Oryza sativa LOC_Os03g61710 Galactokinase, putative, expressed

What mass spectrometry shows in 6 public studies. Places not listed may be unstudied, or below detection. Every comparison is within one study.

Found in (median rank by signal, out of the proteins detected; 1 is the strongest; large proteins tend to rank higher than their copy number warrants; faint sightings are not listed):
* shoot (Oryza sativa with Rhizoctonia solani) — rank 740 of 4300 (1 study)
* shoot — rank 790 of 4300 (1 study)
* anther — rank 650 of 2000 (1 study)
* leaf — rank 1400 of 4500 (4 studies, 800 to 2200)
* leaf (Oryza sativa with Magnaporthe oryzae) — rank 1100 of 2300 (1 study)

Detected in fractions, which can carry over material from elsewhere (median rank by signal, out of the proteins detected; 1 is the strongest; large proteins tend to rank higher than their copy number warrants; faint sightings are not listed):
* shoot, extracellular vesicles — rank 940 of 3900 (1 study)